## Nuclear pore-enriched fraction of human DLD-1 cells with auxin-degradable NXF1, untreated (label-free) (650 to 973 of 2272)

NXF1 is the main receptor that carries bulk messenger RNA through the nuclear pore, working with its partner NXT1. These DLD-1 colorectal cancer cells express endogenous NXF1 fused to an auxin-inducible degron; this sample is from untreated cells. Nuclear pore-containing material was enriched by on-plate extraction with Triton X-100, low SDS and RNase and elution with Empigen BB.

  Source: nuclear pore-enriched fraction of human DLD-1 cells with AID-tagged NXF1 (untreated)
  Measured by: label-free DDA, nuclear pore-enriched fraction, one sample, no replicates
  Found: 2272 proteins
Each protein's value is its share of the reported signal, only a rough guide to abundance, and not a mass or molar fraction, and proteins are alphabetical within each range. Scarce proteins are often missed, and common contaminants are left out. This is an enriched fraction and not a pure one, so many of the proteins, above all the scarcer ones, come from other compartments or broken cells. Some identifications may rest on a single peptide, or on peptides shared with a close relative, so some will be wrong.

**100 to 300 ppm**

| symbol | description | annotated in |
| --- | --- | --- |
| ACLY | ATP-citrate synthase | cytoplasm and cytosol |
| ACTR5 | Actin-related protein 5 | nucleus and cytoplasm |
| AFF4 | AF4/FMR2 family member 4 | nucleus and chromosome |
| ANAPC7 | Anaphase-promoting complex subunit 7 | cytoplasm and cytoskeleton |
| ARHGAP5 | Rho GTPase-activating protein 5 | cytoplasm and cell membrane |
| ATXN2L | Ataxin-2-like protein | membrane and cytoplasm |
| BAZ1B | Tyrosine-protein kinase BAZ1B | nucleus |
| BOD1L1 | Biorientation of chromosomes in cell division protein 1-like 1 | chromosome |
| BRD3 | Bromodomain-containing protein 3 | nucleus and chromosome |
| CAPZA2 | F-actin-capping protein subunit alpha-2 |  |
| CAST | Calpastatin |  |
| CDK12 | Cyclin-dependent kinase 12 | nucleus |
| CHD3 | Chromodomain-helicase-DNA-binding protein 3 | nucleus and pml body |
| CHERP | Calcium homeostasis endoplasmic reticulum protein | cytoplasm and perinuclear region |
| CLP1 | Polyribonucleotide 5'-hydroxyl-kinase Clp1 | nucleus |
| CPSF4 | Cleavage and polyadenylation specificity factor subunit 4 | nucleus |
| CSTF3 | Cleavage stimulation factor subunit 3 | nucleus |
| CUSTOS | Protein CUSTOS | nucleus |
| DDOST | Dolichyl-diphosphooligosaccharide--protein glycosyltransferase 48 kDa subunit | endoplasmic reticulum |
| DDX52 | Probable ATP-dependent RNA helicase DDX52 | nucleus and nucleolus |
| DIP2B | Disco-interacting protein 2 homolog B | cell projection and dendrite |
| DRG1 | Developmentally-regulated GTP-binding protein 1 | nucleus and cytoplasm |
| DYNC1I2 | Cytoplasmic dynein 1 intermediate chain 2 | cytoplasm and cytoskeleton |
| DYRK1A | Dual specificity tyrosine-phosphorylation-regulated kinase 1A | nucleus |
| ENAH | Protein enabled homolog | cytoplasm and cytoskeleton |
| EVPL | Envoplakin | cell junction and desmosome |
| EXOSC3 | Exosome complex component RRP40 | cytoplasm and nucleus |
| EXOSC9 | Exosome complex component RRP45 | cytoplasm and nucleus |
| FAM120A | Constitutive coactivator of PPAR-gamma-like protein 1 | cytoplasm and cell membrane |
| GNB2 | Guanine nucleotide-binding protein G(I)/G(S)/G(T) subunit beta-2 | cytoplasm and perinuclear region |
| GTF2F1 | General transcription factor IIF subunit 1 | nucleus |
| HP1BP3 | Heterochromatin protein 1-binding protein 3 | nucleus and chromosome |
| HSP90AB1 | Heat shock protein HSP 90-beta | cytoplasm and melanosome |
| IMMT | MICOS complex subunit MIC60 | mitochondrion |
| KDM5A | Lysine-specific demethylase 5A | nucleus and nucleolus |
| KRI1 | Protein KRI1 homolog |  |
| L3MBTL2 | Lethal(3)malignant brain tumor-like protein 2 | nucleus |
| MAP4K4 | Mitogen-activated protein kinase kinase kinase kinase 4 | cytoplasm |
| MARS1 | Methionine--tRNA ligase, cytoplasmic | cytoplasm and cytosol |
| MATR3 | Matrin-3 | nucleus |
| MED13 | Mediator of RNA polymerase II transcription subunit 13 | nucleus |
| MED4 | Mediator of RNA polymerase II transcription subunit 4 | nucleus |
| MPG | DNA-3-methyladenine glycosylase | cytoplasm and mitochondrion |
| MTA3 | Metastasis-associated protein MTA3 | nucleus and cytoplasm |
| MTCL1 | Microtubule cross-linking factor 1 | lateral cell membrane and apical cell membrane |
| NFRKB | Nuclear factor related to kappa-B-binding protein | nucleus |
| NLE1 | Notchless protein homolog 1 | nucleus and nucleolus |
| NOC2L | Nucleolar complex protein 2 homolog | nucleus and nucleoplasm |
| NSMCE2 | E3 SUMO-protein ligase NSE2 | nucleus and chromosome |
| NUFIP2 | FMR1-interacting protein NUFIP2 | nucleus and cytoplasm |
| ORC3 | Origin recognition complex subunit 3 | nucleus and chromosome |
| PAICS | Bifunctional phosphoribosylaminoimidazole carboxylase/phosphoribosylaminoimidazole succinocarboxamide synthetase |  |
| PARD3 | Partitioning defective 3 homolog | cytoplasm and endomembrane system |
| PDS5A | Sister chromatid cohesion protein PDS5 homolog A | nucleus |
| PHC3 | Polyhomeotic-like protein 3 | nucleus |
| PHF5A | PHD finger-like domain-containing protein 5A | nucleus |
| PIN4 | Peptidyl-prolyl cis-trans isomerase NIMA-interacting 4 | nucleus and nucleolus |
| PLK1 | Serine/threonine-protein kinase PLK1 | nucleus and chromosome |
| PLS1 | Plastin-1 | cytoplasm and cell projection |
| PNPT1 | Polyribonucleotide nucleotidyltransferase 1, mitochondrial | cytoplasm and mitochondrion |
| POLR1C | DNA-directed RNA polymerases I and III subunit RPAC1 | nucleus and nucleolus |
| PPIH | Peptidyl-prolyl cis-trans isomerase H | nucleus and cytoplasm |
| PRPF38A | Pre-mRNA-splicing factor 38A | nucleus |
| PTBP3 | Polypyrimidine tract-binding protein 3 |  |
| PYCR1 | Pyrroline-5-carboxylate reductase 1, mitochondrial | mitochondrion |
| RACGAP1 | Rac GTPase-activating protein 1 | nucleus and cytoplasm |
| RAD18 | E3 ubiquitin-protein ligase RAD18 | nucleus and cytoplasm |
| RAN | GTP-binding nuclear protein Ran | nucleus and cytoplasm |
| RBM15B | Putative RNA-binding protein 15B | nucleus and nucleoplasm |
| RBM22 | Pre-mRNA-splicing factor RBM22 | nucleus and cytoplasm |
| RDX | Radixin | cell membrane and cytoplasm |
| RNF2 | E3 ubiquitin-protein ligase RING2 | nucleus and cytoplasm |
| RPL10A | Large ribosomal subunit protein uL1 | cytoplasm |
| RPL5 | Large ribosomal subunit protein uL18 | cytoplasm and nucleus |
| RPL6 | Large ribosomal subunit protein eL6 | cytoplasm and cytosol |
| RPLP2 | Large ribosomal subunit protein P2 |  |
| RPS4X | Small ribosomal subunit protein eS4, X isoform | cytoplasm and nucleus |
| RSF1 | Remodeling and spacing factor 1 | nucleus |
| SF3A2 | Splicing factor 3A subunit 2 | nucleus |
| SH3BP4 | SH3 domain-binding protein 4 | membrane and clathrin-coated pit |
| SHROOM2 | Protein Shroom2 | apical cell membrane and cell junction |
| SKIC8 | Superkiller complex protein 8 | nucleus and cytoplasm |
| SLC12A2 | Solute carrier family 12 member 2 | basolateral cell membrane |
| SMARCB1 | SWI/SNF-related matrix-associated actin-dependent regulator of chromatin subfamily B member 1 | nucleus |
| SMARCD2 | SWI/SNF-related matrix-associated actin-dependent regulator of chromatin subfamily D member 2 | nucleus |
| SMC2 | Structural maintenance of chromosomes protein 2 | nucleus and cytoplasm |
| SMC4 | Structural maintenance of chromosomes protein 4 | nucleus and cytoplasm |
| SMNDC1 | Survival of motor neuron-related-splicing factor 30 | nucleus and cajal body |
| SNRPD3 | Small nuclear ribonucleoprotein Sm D3 | cytoplasm and cytosol |
| SPEN | Msx2-interacting protein | nucleus |
| SUMO1 | Small ubiquitin-related modifier 1 | nucleus and cytoplasm |
| TAOK1 | Serine/threonine-protein kinase TAO1 | cytoplasm |
| TENT4B | Terminal nucleotidyltransferase 4B | nucleus and nucleolus |
| TMA16 | Translation machinery-associated protein 16 | nucleus |
| TMOD3 | Tropomodulin-3 | cytoplasm and cytoskeleton |
| UBP1 | Upstream-binding protein 1 | nucleus |
| UTP14A | U3 small nucleolar RNA-associated protein 14 homolog A | nucleus and nucleolus |
| VCP | Transitional endoplasmic reticulum ATPase | cytoplasm and cytosol |
| VDAC3 | Non-selective voltage-gated ion channel VDAC3 | mitochondrion and membrane |
| VRK2 | Serine/threonine-protein kinase VRK2 | cytoplasm and endoplasmic reticulum |
| WAC | WW domain-containing adapter protein with coiled-coil | nucleus |
| WASL | Actin nucleation-promoting factor WASL | cytoplasm and cytoskeleton |
| WDR89 | WD repeat-containing protein 89 |  |
| XPC | DNA repair protein complementing XP-C cells | nucleus and chromosome |
| YES1 | Tyrosine-protein kinase Yes | cell membrane and cytoplasm |
| ZBTB7B | Zinc finger and BTB domain-containing protein 7B | nucleus |
| ZC3H14 | Zinc finger CCCH domain-containing protein 14 | nucleus and cytoplasm |
| ZC3HAV1 | Zinc finger CCCH-type antiviral protein 1 | cytoplasm and nucleus |
| ZC3HC1 | Zinc finger C3HC-type protein 1 | nucleus |
| ZDHHC5 | Palmitoyltransferase ZDHHC5 | cell membrane and synapse |
| ZHX1 | Zinc fingers and homeoboxes protein 1 | nucleus |
| ZNF687 | Zinc finger protein 687 | cytoplasm and nucleus |

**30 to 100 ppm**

| gene name | protein | annotated in |
| --- | --- | --- |
| AAK1 | AP2-associated protein kinase 1 | cell membrane and membrane |
| ABCE1 | ATP-binding cassette sub-family E member 1 | cytoplasm and mitochondrion |
| ABI2 | Abl interactor 2 | cytoplasm and nucleus |
| ACAT1 | Acetyl-CoA acetyltransferase, mitochondrial | mitochondrion |
| ALDH16A1 | Aldehyde dehydrogenase family 16 member A1 |  |
| ALKBH5 | RNA demethylase ALKBH5 | nucleus |
| APOBEC3B | DNA dC->dU-editing enzyme APOBEC-3B | nucleus |
| AQR | RNA helicase aquarius | nucleus and nucleoplasm |
| ARHGAP17 | Rho GTPase-activating protein 17 | membrane and cytoplasm |
| ARHGEF2 | Rho guanine nucleotide exchange factor 2 | cytoplasm and cytoskeleton |
| ASPH | Aspartyl/asparaginyl beta-hydroxylase | endoplasmic reticulum and sarcoplasmic reticulum membrane |
| ATP6V1A | V-type proton ATPase catalytic subunit A | cytoplasm and cytosol |
| BAP1 | Ubiquitin carboxyl-terminal hydrolase BAP1 | cytoplasm and nucleus |
| BCL7A | B-cell CLL/lymphoma 7 protein family member A |  |
| BCL7C | B-cell CLL/lymphoma 7 protein family member C |  |
| BMI1 | Polycomb complex protein BMI-1 | nucleus and cytoplasm |
| BRAP | BRCA1-associated protein | cytoplasm |
| BSG | Basigin | melanosome and cell membrane |
| C2CD5 | C2 domain-containing protein 5 | cytoplasmic vesicle membrane and cytoplasm |
| CABIN1 | Calcineurin-binding protein cabin-1 | nucleus |
| CACYBP | Calcyclin-binding protein | nucleus and cytoplasm |
| CAPRIN1 | Caprin-1 | cytoplasm and cytoplasmic ribonucleoprotein granule |
| CBX1 | Chromobox protein homolog 1 | nucleus |
| CBX2 | Chromobox protein homolog 2 | nucleus and chromosome |
| CCN1 | CCN family member 1 | secreted |
| CCN2 | CCN family member 2 | secreted and extracellular space |
| CCNT1 | Cyclin-T1 | nucleus |
| CCT4 | T-complex protein 1 subunit delta | cytoplasm and melanosome |
| CD2BP2 | CD2 antigen cytoplasmic tail-binding protein 2 | cytoplasm and nucleus |
| CDC73 | Parafibromin | nucleus |
| CDH3 | Cadherin-3 | cell membrane |
| CDK1 | Cyclin-dependent kinase 1 | nucleus and cytoplasm |
| CDKN2AIP | CDKN2A-interacting protein | nucleus and nucleoplasm |
| CENPB | Major centromere autoantigen B | nucleus and chromosome |
| CEP170 | Centrosomal protein of 170 kDa | cytoplasm and cytoskeleton |
| CEP170B | Centrosomal protein of 170 kDa protein B | cytoplasm and cytoskeleton |
| CHD7 | Chromodomain-helicase-DNA-binding protein 7 | nucleus and nucleolus |
| CLEC3B | Tetranectin | secreted |
| CNN2 | Calponin-2 |  |
| CPSF3 | Cleavage and polyadenylation specificity factor subunit 3 | nucleus |
| CRAT | Carnitine O-acetyltransferase | endoplasmic reticulum and peroxisome |
| CROCC | Rootletin | cytoplasm and cytoskeleton |
| CSNK1G3 | Casein kinase I isoform gamma-3 | cytoplasm |
| CSTF2T | Cleavage stimulation factor subunit 2 tau variant | nucleus |
| CWC15 | Spliceosome-associated protein CWC15 homolog | nucleus |
| CXXC1 | CXXC-type zinc finger protein 1 | nucleus |
| DCAF13 | DDB1- and CUL4-associated factor 13 | nucleus and nucleolus |
| DCTN2 | Dynactin subunit 2 | cytoplasm and cytoskeleton |
| DDX27 | Probable ATP-dependent RNA helicase DDX27 |  |
| DDX42 | ATP-dependent RNA helicase DDX42 | cytoplasm and nucleus |
| DDX50 | ATP-dependent RNA helicase DDX50 | nucleus and nucleolus |
| DECR1 | 2,4-dienoyl-CoA reductase [(3E)-enoyl-CoA-producing], mitochondrial | mitochondrion |
| DHX57 | Putative ATP-dependent RNA helicase DHX57 |  |
| DLG5 | Disks large homolog 5 | cell junction and cell membrane |
| DNAJA2 | DnaJ homolog subfamily A member 2 | membrane |
| DNAJB1 | DnaJ homolog subfamily B member 1 | cytoplasm and nucleus |
| DOCK6 | Dedicator of cytokinesis protein 6 | cytoplasm and perinuclear region |
| DPYSL2 | Dihydropyrimidinase-related protein 2 | cytoplasm and cytosol |
| EBNA1BP2 | Probable rRNA-processing protein EBP2 | nucleus and nucleolus |
| EDF1 | Endothelial differentiation-related factor 1 | cytoplasm and nucleus |
| EEFSEC | Selenocysteine-specific elongation factor | cytoplasm and nucleus |
| EHMT1 | Histone-lysine N-methyltransferase EHMT1 | nucleus and chromosome |
| EHMT2 | Histone-lysine N-methyltransferase EHMT2 | nucleus and chromosome |
| EIF2AK2 | Interferon-induced, double-stranded RNA-activated protein kinase | cytoplasm and nucleus |
| EIF3A | Eukaryotic translation initiation factor 3 subunit A | cytoplasm |
| EIF3B | Eukaryotic translation initiation factor 3 subunit B | cytoplasm and stress granule |
| ELOA | Elongin-A | nucleus |
| EMC1 | ER membrane protein complex subunit 1 | endoplasmic reticulum |
| EPB41L1 | Band 4.1-like protein 1 | cytoplasm and cytoskeleton |
| EPC2 | Enhancer of polycomb homolog 2 | nucleus |
| ESF1 | ESF1 homolog | nucleus and nucleolus |
| ETF1 | Eukaryotic peptide chain release factor subunit 1 | cytoplasm |
| EXOSC1 | Exosome complex component CSL4 | nucleus and nucleolus |
| EXOSC2 | Exosome complex component RRP4 | cytoplasm and nucleus |
| EXOSC4 | Exosome complex component RRP41 | cytoplasm and nucleus |
| EXOSC8 | Exosome complex component RRP43 | cytoplasm and nucleus |
| FAM169A | Soluble lamin-associated protein of 75 kDa | nucleus |
| FARP1 | FERM, ARHGEF and pleckstrin domain-containing protein 1 | cell membrane and synapse |
| FARSA | Phenylalanine--tRNA ligase alpha subunit | cytoplasm |
| FNBP1L | Formin-binding protein 1-like | cytoplasm and cytoskeleton |
| FOCAD | Focadhesin | cell junction and focal adhesion |
| FRG1 | Protein FRG1 | nucleus and cajal body |
| G3BP1 | Ras GTPase-activating protein-binding protein 1 | cytoplasm and cytosol |
| GGH | Gamma-glutamyl hydrolase | secreted and extracellular space |
| GLUD1 | Glutamate dehydrogenase 1, mitochondrial | mitochondrion and endoplasmic reticulum |
| GNL3 | Guanine nucleotide-binding protein-like 3 | nucleus and nucleolus |
| HDLBP | Vigilin | cytoplasm and nucleus |
| HELLS | Lymphoid-specific helicase | nucleus |
| HIP1R | Huntingtin-interacting protein 1-related protein | cytoplasm and perinuclear region |
| HMGN3 | High mobility group nucleosome-binding domain-containing protein 3 | nucleus |
| HNRNPDL | Heterogeneous nuclear ribonucleoprotein D-like | nucleus and cytoplasm |
| ILKAP | Integrin-linked kinase-associated serine/threonine phosphatase 2C | cytoplasm |
| ISOC1 | Isochorismatase domain-containing protein 1 |  |
| ITGB4 | Integrin beta-4 | cell membrane and cell junction |
| ITPRID2 | Protein ITPRID2 | cytoplasm |
| KIF20B | Kinesin-like protein KIF20B | nucleus and cytoplasm |
| KIFC1 | Kinesin-like protein KIFC1 | nucleus and cytoplasm |
| KPNA2 | Importin subunit alpha-1 | cytoplasm and nucleus |
| KPNB1 | Importin subunit beta-1 | cytoplasm and nucleus |
| L3MBTL3 | Lethal(3)malignant brain tumor-like protein 3 | nucleus |
| LASP1 | LIM and SH3 domain protein 1 | cytoplasm and cell cortex |
| LEO1 | RNA polymerase-associated protein LEO1 | nucleus |
| LYN | Tyrosine-protein kinase Lyn | cell membrane and nucleus |
| MACROH2A1 | Core histone macro-H2A.1 | nucleus and chromosome |
| MAGI1 | Membrane-associated guanylate kinase, WW and PDZ domain-containing protein 1 | cell junction and tight junction |
| MAK16 | Protein MAK16 homolog | nucleus and nucleolus |
| MEAF6 | Chromatin modification-related protein MEAF6 | nucleus and nucleolus |
| MED23 | Mediator of RNA polymerase II transcription subunit 23 | nucleus |
| MED29 | Mediator of RNA polymerase II transcription subunit 29 | nucleus |
| MEN1 | Menin | nucleus |
| MGA | MAX gene-associated protein | nucleus |
| MIDEAS | Mitotic deacetylase-associated SANT domain protein | nucleus |
| MIOS | GATOR2 complex protein MIOS | lysosome |
| MOGS | Mannosyl-oligosaccharide glucosidase | endoplasmic reticulum |
| MORF4L2 | Mortality factor 4-like protein 2 | nucleus |
| MRGBP | MRG/MORF4L-binding protein | nucleus |
| MTUS1 | Microtubule-associated tumor suppressor 1 | mitochondrion and Golgi |
| MYO5B | Unconventional myosin-Vb | cytoplasm |
| NARS1 | Asparagine--tRNA ligase, cytoplasmic | cytoplasm |
| NEBL | Nebulette | cytoplasm |
| NFIC | Nuclear factor 1 C-type | nucleus |
| NHSL1 | NHS-like protein 1 |  |
| NHSL3 | NHS-like protein 3 |  |
| NMT1 | Glycylpeptide N-tetradecanoyltransferase 1 | cytoplasm and cytosol |
| NPM3 | Nucleoplasmin-3 | nucleus and nucleolus |
| NRF1 | Nuclear respiratory factor 1 | nucleus |
| NSD2 | Histone-lysine N-methyltransferase NSD2 | nucleus and chromosome |
| OGT | UDP-N-acetylglucosamine--peptide N-acetylglucosaminyltransferase 110 kDa subunit | nucleus and cytoplasm |
| PAK4 | Serine/threonine-protein kinase PAK 4 | cytoplasm |
| PALS1 | Protein PALS1 | Golgi and cell membrane |
| PARD6B | Partitioning defective 6 homolog beta | cytoplasm and cell membrane |
| PDLIM2 | PDZ and LIM domain protein 2 | cytoplasm and nucleus |
| PHF2 | Lysine-specific demethylase PHF2 | nucleus and nucleolus |
| PHGDH | D-3-phosphoglycerate dehydrogenase |  |
| PHIP | PH-interacting protein | nucleus |
| PICALM | Phosphatidylinositol-binding clathrin assembly protein | cell membrane and membrane |
| PINX1 | PIN2/TERF1-interacting telomerase inhibitor 1 | nucleus and nucleolus |
| PLEKHA7 | Pleckstrin homology domain-containing family A member 7 | cell junction and adherens junction |
| POLR1E | DNA-directed RNA polymerase I subunit RPA49 | nucleus and nucleolus |
| POLR1F | DNA-directed RNA polymerase I subunit RPA43 | nucleus and nucleolus |
| PPFIA1 | Liprin-alpha-1 | cytoplasm and cell cortex |
| PPIF | Peptidyl-prolyl cis-trans isomerase F, mitochondrial | mitochondrion |
| PPIL1 | Peptidyl-prolyl cis-trans isomerase-like 1 | nucleus |
| PPIL2 | RING-type E3 ubiquitin-protein ligase PPIL2 | nucleus |
| PPP1R9A | Neurabin-1 | cytoplasm and cytoskeleton |
| PQBP1 | Polyglutamine-binding protein 1 | nucleus and cytoplasmic granule |
| PRKCI | Protein kinase C iota type | cytoplasm and membrane |
| PRPF3 | U4/U6 small nuclear ribonucleoprotein Prp3 | nucleus |
| PRPF38B | Pre-mRNA-splicing factor 38B | nucleus |
| PRRC2A | Protein PRRC2A | cytoplasm and nucleus |
| PRRC2C | Protein PRRC2C | cytoplasm and stress granule |
| PTPN2 | Tyrosine-protein phosphatase non-receptor type 2 | endoplasmic reticulum and nucleus |
| PTPRK | Receptor-type tyrosine-protein phosphatase kappa | cell junction and adherens junction |
| RPL24 | Large ribosomal subunit protein eL24 | cytoplasm |
| RPL8 | Large ribosomal subunit protein uL2 | cytoplasm |
| RPN2 | Dolichyl-diphosphooligosaccharide--protein glycosyltransferase subunit 2 | endoplasmic reticulum |
| RPS14 | Small ribosomal subunit protein uS11 | cytoplasm and nucleus |
| RPS3 | Small ribosomal subunit protein uS3 | cytoplasm and nucleus |
| RPS8 | Small ribosomal subunit protein eS8 | cytoplasm and membrane |
| RREB1 | Ras-responsive element-binding protein 1 | nucleus |
| RSBN1 | Lysine-specific demethylase 9 | nucleus |
| RSBN1L | Lysine-specific demethylase RSBN1L | nucleus |
| RSRC2 | Arginine/serine-rich coiled-coil protein 2 |  |
| RYBP | RING1 and YY1-binding protein | nucleus and cytoplasm |
| SAMD9 | Sterile alpha motif domain-containing protein 9 | cytoplasm |
| SAP130 | Histone deacetylase complex subunit SAP130 | nucleus |
| SATB2 | DNA-binding protein SATB2 | nucleus |
| SCAF4 | SR-related and CTD-associated factor 4 | nucleus |
| SEC24C | Protein transport protein Sec24C | cytoplasmic vesicle and copii-coated vesicle membrane |
| SEPTIN6 | Septin-6 | cytoplasm and cytoskeleton |
| SF3A3 | Splicing factor 3A subunit 3 | nucleus |
| SF3B4 | Splicing factor 3B subunit 4 | nucleus |
| SH3BGRL2 | SH3 domain-binding glutamic acid-rich-like protein 2 | nucleus |
| SHKBP1 | SH3KBP1-binding protein 1 | lysosome |
| SHMT2 | Serine hydroxymethyltransferase, mitochondrial | mitochondrion and cytoplasm |
| SIPA1L3 | Signal-induced proliferation-associated 1-like protein 3 | apical cell membrane |
| SLAIN2 | SLAIN motif-containing protein 2 | cytoplasm and cytoskeleton |
| SMARCAL1 | SWI/SNF-related matrix-associated actin-dependent regulator of chromatin subfamily A-like protein 1 | nucleus |
| SMPDL3B | Acid sphingomyelinase-like phosphodiesterase 3b | secreted and cell membrane |
| SNRNP27 | U4/U6.U5 small nuclear ribonucleoprotein 27 kDa protein | nucleus |
| SNRPA1 | U2 small nuclear ribonucleoprotein A' | nucleus |
| SPATS2L | SPATS2-like protein | cytoplasm and nucleus |
| SPTY2D1 | Protein SPT2 homolog | nucleus and nucleolus |
| SQSTM1 | Sequestosome-1 | cytoplasmic vesicle and autophagosome |
| SRSF10 | Serine/arginine-rich splicing factor 10 | nucleus and cytoplasm |
| SRSF6 | Serine/arginine-rich splicing factor 6 | nucleus |
| SRSF9 | Serine/arginine-rich splicing factor 9 | nucleus |
| SS18 | Protein SSXT | nucleus |
| SUV39H2 | Histone-lysine N-methyltransferase SUV39H2 | nucleus and chromosome |
| TAF10 | Transcription initiation factor TFIID subunit 10 | nucleus |
| TCF20 | Transcription factor 20 | nucleus |
| TFCP2 | Alpha-globin transcription factor CP2 | nucleus |
| TFIP11 | Tuftelin-interacting protein 11 | cytoplasm and nucleus |
| THYN1 | Thymocyte nuclear protein 1 | nucleus |
| TLK1 | Serine/threonine-protein kinase tousled-like 1 | nucleus |
| TRIOBP | TRIO and F-actin-binding protein | nucleus and cytoplasm |
| TRIP12 | E3 ubiquitin-protein ligase TRIP12 | nucleus and nucleoplasm |
| TUBB3 | Tubulin beta-3 chain | cytoplasm and cytoskeleton |
| TXLNG | Gamma-taxilin | nucleus and cytoplasm |
| UHRF2 | E3 ubiquitin-protein ligase UHRF2 | nucleus and chromosome |
| UIMC1 | BRCA1-A complex subunit RAP80 | nucleus |
| URB1 | Nucleolar pre-ribosomal-associated protein 1 | nucleus and nucleolus |
| UTP3 | Something about silencing protein 10 | nucleus and nucleolus |
| VAPA | Vesicle-associated membrane protein-associated protein A | endoplasmic reticulum and cell membrane |
| VPS72 | Vacuolar protein sorting-associated protein 72 homolog | nucleus |
| WASF2 | Actin-binding protein WASF2 | cytoplasm and cytoskeleton |
| WIPF2 | WAS/WASL-interacting protein family member 2 | cytoplasm and cytoskeleton |
| YARS2 | Tyrosine--tRNA ligase, mitochondrial | mitochondrion |
| YTHDC2 | 3'-5' RNA helicase YTHDC2 | cytoplasm and perinuclear region |
| YTHDF2 | YTH domain-containing family protein 2 | cytoplasm and cytosol |
| ZBTB7A | Zinc finger and BTB domain-containing protein 7A | nucleus |
| ZNF326 | DBIRD complex subunit ZNF326 | nucleus |